rpsL Small ribosomal subunit protein uS12 in Enterococcus faecalis

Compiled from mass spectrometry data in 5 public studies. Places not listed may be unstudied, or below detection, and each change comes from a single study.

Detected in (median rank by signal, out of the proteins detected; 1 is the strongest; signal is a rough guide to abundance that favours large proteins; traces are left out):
• biofilm (Proteus mirabilis with Escherichia coli with Enterococcus faecalis)  #150 of 5700 (1 study)
• biofilm (Proteus mirabilis with Enterococcus faecalis)  #190 of 5000 (1 study)
• cultured cells  #180 of 1700 (3 studies, 180 to 400)

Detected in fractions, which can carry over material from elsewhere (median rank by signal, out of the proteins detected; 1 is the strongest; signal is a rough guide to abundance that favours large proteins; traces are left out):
• cultured cells, soluble fraction  #34 of 1500 (1 study)